**OSBP (Oxysterol-binding protein) in Gallus gallus [A0A1D5PEE1]**

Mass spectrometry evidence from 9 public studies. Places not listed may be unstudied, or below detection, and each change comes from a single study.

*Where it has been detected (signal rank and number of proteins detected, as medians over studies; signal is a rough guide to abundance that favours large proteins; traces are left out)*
embryonic fibroblasts — rank 660 of 2300 (1 study)
brain — rank 1200 of 6300 (1 study)
bursa of Fabricius (Gallus gallus with Reticuloendotheliosis virus) — rank 1200 of 5600 (1 study)
liver — rank 1600 of 5300 (1 study)
chondrogenic micromass culture — rank 1700 of 5900 (1 study)
DT40 cells — rank 1800 of 5100 (2 studies, 1700 to 1900)
midbrain — rank 3100 of 5800 (1 study)

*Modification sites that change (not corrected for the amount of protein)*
S243+S246 phosphorylation (A0A1D5PEE1): 4 h incubation at 37.8 °C vs diapause [chicken embryos (blastoderm)]: 1.3x lower (n=3)